**Glutathione transferase (Mgstl) in Drosophila melanogaster**

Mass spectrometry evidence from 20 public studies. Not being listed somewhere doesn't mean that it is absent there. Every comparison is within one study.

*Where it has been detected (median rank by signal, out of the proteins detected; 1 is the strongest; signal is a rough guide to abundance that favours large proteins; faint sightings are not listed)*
• whole body [no. 300 of 3100 (3 studies, 290 to 890)]
• larva [no. 520 of 5100 (2 studies, 450 to 590)]
• prepupa [no. 620 of 6900 (1 study)]
• embryo [no. 340 of 1600 (1 study)]
• flight muscle [no. 470 of 2200 (1 study)]
• head [no. 800 of 5300 (3 studies, 200 to 1400)]
• female reproductive tract [no. 540 of 1700 (1 study)]
• midgut [no. 540 of 1400 (3 studies, 510 to 570)]
• testis [no. 2000 of 5700 (1 study)]
• S2R+ cells [no. 2800 of 4200 (1 study)]

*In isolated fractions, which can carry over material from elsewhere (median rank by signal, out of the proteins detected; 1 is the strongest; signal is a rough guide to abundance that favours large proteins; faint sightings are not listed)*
• Kc167 cells, nucleus [no. 170 of 3600 (1 study)]
• embryo, nucleus [no. 180 of 3600 (1 study)]
• S2 cells, lipid droplets [no. 230 of 4100 (1 study)]
• L2-4 cells, membranes [no. 410 of 3900 (1 study)]
• L2-4 cells, soluble nuclear extract [no. 680 of 3800 (1 study)]
• L2-4 cells, final pellet [no. 660 of 3300 (1 study)]

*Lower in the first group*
• fat body of third instar Drosophila melanogaster larvae; POLγ exonuclease-deficient mtDNA mutator vs tamas wild-type control: 1.9× (n=4)
• whole third instar Drosophila melanogaster larvae; POLγ exonuclease-deficient mtDNA mutator vs tamas wild-type control: 1.7× (n=4)

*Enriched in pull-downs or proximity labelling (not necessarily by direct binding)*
• NeutrAvidin pull-downs of biotinylated proteins from fat body of Drosophila melanogaster larvae 6 h after wing imaginal disc ablation; Golgi Mgat2-TurboID vs cytosolic V5-TurboID labeling: 2.1× (n=3)